Title: BP2420, Lipopolysaccharide export system permease protein LptF in Bordetella pertussis

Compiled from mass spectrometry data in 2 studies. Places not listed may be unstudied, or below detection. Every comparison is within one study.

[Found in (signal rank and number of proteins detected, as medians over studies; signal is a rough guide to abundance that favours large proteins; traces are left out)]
• cultured cells; #810 of 2300 (1 study)

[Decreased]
• hfq deletion vs wild type, both in iron-replete medium, in Bordetella pertussis Tohama I cultured in Steiner-Scholte medium: quantified only in WT iron-replete (n=4)
• iron-depleted vs iron-replete medium, wild type, in Bordetella pertussis Tohama I cultured in Steiner-Scholte medium: quantified only in WT iron-replete (n=4)